# Intestinal fatty acids in mice after allogeneic versus syngeneic bone marrow transplantation

Lethally irradiated mice received bone marrow and T cells either from a genetically mismatched (allogeneic) donor strain, which causes graft-versus-host disease (GVHD), or from their own strain (syngeneic), which controls for irradiation and transplantation. Intestinal tissue was analysed for short- and medium-chain fatty acids by targeted GC-MS. Butyrate, produced by fermenting gut bacteria such as Clostridia, fuels intestinal epithelial cells and inhibits histone deacetylases.

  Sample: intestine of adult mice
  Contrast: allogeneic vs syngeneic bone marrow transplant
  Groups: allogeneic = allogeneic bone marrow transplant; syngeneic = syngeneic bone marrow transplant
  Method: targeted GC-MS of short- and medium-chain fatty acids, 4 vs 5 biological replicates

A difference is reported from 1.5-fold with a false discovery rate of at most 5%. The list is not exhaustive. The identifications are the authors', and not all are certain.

Of 18 compounds compared, none was higher and 2 lower in “allogeneic” than in “syngeneic”.

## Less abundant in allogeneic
{"name": "FA 9:0", "factor": "2.8-fold", "q": 0.04}
{"name": "Butyric acid", "factor": "1.6-fold", "q": 0.04}

Butyric acid and nonanoic acid (FA 9:0) are lower in the intestine of mice with GVHD than in syngeneic controls. The butyrate drop may reflect reduced epithelial uptake during GVHD. GVHD also damages the gut lining, so shifts in tissue composition may contribute.